# Thymidine phosphorylase (deoA) in Proteus mirabilis

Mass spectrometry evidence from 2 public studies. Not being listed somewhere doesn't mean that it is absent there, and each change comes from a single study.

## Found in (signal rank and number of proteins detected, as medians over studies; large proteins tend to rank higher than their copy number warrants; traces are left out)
biofilm (Proteus mirabilis with Escherichia coli)	no. 610 of 5300 (1 study)
biofilm (Proteus mirabilis with Escherichia coli with Enterococcus faecalis)	no. 700 of 5700 (1 study)
biofilm (Proteus mirabilis with Enterococcus faecalis)	no. 780 of 5000 (1 study)
cultured cells	no. 680 of 1700 (1 study)